Naringenin 4'-O-glucuronide

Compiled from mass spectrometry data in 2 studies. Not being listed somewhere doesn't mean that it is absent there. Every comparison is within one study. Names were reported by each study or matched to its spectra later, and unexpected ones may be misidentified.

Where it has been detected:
- urine (Homo sapiens)  1 study
- cecal contents (Mus musculus)  1 study
- cecal contents (Mus musculus with Eggerthella lenta)  1 study
- large intestine contents (Mus musculus)  1 study
- large intestine contents (Mus musculus with Eggerthella lenta)  1 study
- small intestine contents (Mus musculus)  1 study
- small intestine contents (Mus musculus with Eggerthella lenta)  1 study